Title: Nkpd1 (NTPase KAP family P-loop domain-containing protein 1), Mus musculus [Q0VF94]

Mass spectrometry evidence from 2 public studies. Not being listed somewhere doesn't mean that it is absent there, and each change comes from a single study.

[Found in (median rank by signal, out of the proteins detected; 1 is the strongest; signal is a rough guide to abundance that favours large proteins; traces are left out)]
- mast cells | rank 4600 of 6600 (1 study)

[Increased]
- Foxn1 overexpression vs GFP control, both in normoxia [cultured mouse keratinocytes co-cultured with dermal fibroblasts]: 560×
- Foxn1 overexpression vs GFP control, both in hypoxia [cultured mouse keratinocytes co-cultured with dermal fibroblasts]: 21×
- IgE, IL-4 and IL-33 vs untreated [cultured primary mouse mast cells]: 2× (n=4)